Mus musculus Profilin-3 (Pfn3)

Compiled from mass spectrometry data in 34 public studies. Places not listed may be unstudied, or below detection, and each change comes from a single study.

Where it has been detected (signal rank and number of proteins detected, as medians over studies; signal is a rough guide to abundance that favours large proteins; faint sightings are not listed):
• sperm: no. 1600 of 4600 (2 studies, 880 to 2300)
• round spermatids: no. 2000 of 6100 (2 studies, 1300 to 2700)
• CD8+ T cells: no. 2500 of 7100 (4 studies, 610 to 3600)
• testis: no. 2300 of 5200 (7 studies, 900 to 4900)
• epididymal white adipose tissue: no. 3000 of 6700 (2 studies, 2400 to 3500)
• kidney: no. 3200 of 7700 (4 studies, 2200 to 5500)
• IMG microglial cells: no. 3600 of 7300 (1 study)
• brain: no. 3900 of 7200 (2 studies, 2800 to 4900)
• cytotoxic T cells: no. 3700 of 6800 (2 studies, 3500 to 4000)
• cancer-associated fibroblasts: no. 3400 of 5500 (1 study)
• bone marrow-derived macrophages: no. 4000 of 6300 (3 studies, 2300 to 4100)

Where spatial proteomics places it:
• cytoplasm: liver

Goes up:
• activated vs naive, in primary B cells from mouse lymph nodes: 2.6× (n=3)
• LPS and IL-4 (24 h) vs naive, in CD19+ B cells sorted from lymph nodes of adult C57BL/6 mice: 1.5× (n=3)
• liver-specific Uox knockout vs control, in kidney of mice with hepatocyte-specific Uox deletion and control mice: 1.5× (n=6)
• round spermatids vs late diplotene spermatocytes, in sorted male germ cells from mouse testis: 61× (n=3)
• 4 weeks vs 1 week of age, in spleen of C57BL/6J mice: 1.6× (n=10)

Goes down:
• CD3/CD28 stimulation for 48 h vs not stimulated, Foxk1 knockout, in CD8+ T cells from wild-type mice: 2.3× (n=4)
• Tmem232 knockout vs wild type, in sperm from the cauda epididymis of 8-week-old male mice: 2.6× (n=3)
• NHWD870 (4 mg/kg, 3 weeks) vs untreated, in testis of six-week-old male C57 mice: 1.5× (n=3)

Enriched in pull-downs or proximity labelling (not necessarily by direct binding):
• LysoTag lysosome IP vs mock IP, wild-type VPS35, in anti-HA pull-downs from immortalized mouse embryonic fibroblasts: quantified only in WT lysosome IP (n=6)